SRP72 (Signal recognition particle subunit SRP72) in Gallus gallus [Q5ZKZ5]

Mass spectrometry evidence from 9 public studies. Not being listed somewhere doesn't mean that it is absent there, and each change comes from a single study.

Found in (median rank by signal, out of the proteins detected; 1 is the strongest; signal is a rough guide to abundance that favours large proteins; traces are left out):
- DT40 cells  no. 530 of 5100 (2 studies, 480 to 570)
- bursa of Fabricius (Gallus gallus with Reticuloendotheliosis virus)  no. 910 of 5600 (1 study)
- chondrogenic micromass culture  no. 1100 of 5900 (1 study)
- embryonic fibroblasts  no. 830 of 2300 (1 study)
- midbrain  no. 1400 of 5800 (1 study)
- brain  no. 1600 of 6300 (1 study)
- liver  no. 1500 of 5300 (1 study)

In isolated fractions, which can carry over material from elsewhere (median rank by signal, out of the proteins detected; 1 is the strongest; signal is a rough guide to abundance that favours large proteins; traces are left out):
- DT40 cells, chromatin  no. 890 of 4200 (1 study)

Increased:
- day 15 vs day 1 of chondrogenic culture [chondrogenic micromass cultures from chicken embryonic limb bud chondroprogenitor cells]: 1.7-fold (n=3)

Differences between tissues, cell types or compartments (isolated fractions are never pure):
- migrasomes (collagen) vs cell body [Gallus gallus embryo cells]: 1.4-fold lower (n=3)
- migrasomes (trypsin) vs cell body [Gallus gallus embryo cells]: 1.6-fold lower (n=2)